== rpl12 – 60S ribosomal protein L12, Xenopus tropicalis [Q28FK6] ==

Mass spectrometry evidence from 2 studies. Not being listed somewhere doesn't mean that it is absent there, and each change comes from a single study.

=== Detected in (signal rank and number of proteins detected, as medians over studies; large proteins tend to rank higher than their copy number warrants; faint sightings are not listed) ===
* toe tip with claw — rank 180 of 2100 (1 study)
* toe tip — rank 210 of 2300 (1 study)
* back skin — rank 310 of 2100 (1 study)
* embryo — rank 310 of 1900 (1 study)

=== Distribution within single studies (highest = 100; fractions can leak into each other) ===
* toe tip with claw 100, toe tip 68, back skin 49

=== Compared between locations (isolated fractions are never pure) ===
* Xenopus tropicalis; clawed inner toe tips vs back skin: 1.9-fold higher (n=3)